## Pseudomonas aeruginosa cyp23, Cytochrome P450 [A0A0H2ZDS4]

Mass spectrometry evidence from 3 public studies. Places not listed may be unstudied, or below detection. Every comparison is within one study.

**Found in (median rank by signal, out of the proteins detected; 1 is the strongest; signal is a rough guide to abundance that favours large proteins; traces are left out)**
  pellicle biofilm [rank 780 of 1800 (1 study)]
  cultured cells [rank 1700 of 2700 (3 studies, 1200 to 2200)]

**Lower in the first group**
  nutrient-replete growth vs 48 h nitrogen starvation [Pseudomonas aeruginosa UCBPP-PA14 cells in MOPS minimal medium]: 5.7× (n=4)